CHI1A – Chalcone--flavanone isomerase 1A, Glycine max

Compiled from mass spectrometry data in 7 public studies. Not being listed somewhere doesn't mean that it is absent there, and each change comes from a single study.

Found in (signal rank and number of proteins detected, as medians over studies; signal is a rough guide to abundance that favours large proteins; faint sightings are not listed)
  root	#140 of 5500 (1 study)
  alternative protein food	#230 of 4300 (1 study)
  seed	#220 of 3500 (1 study)
  tofu	#170 of 1300 (1 study)
  radicle	#260 of 3100 (1 study)
  miso (microbial community with Glycine max)	#170 of 1200 (1 study)
  tempeh (microbial community with Glycine max)	#210 of 1100 (1 study)
  leaf	#670 of 4500 (2 studies, 330 to 1000)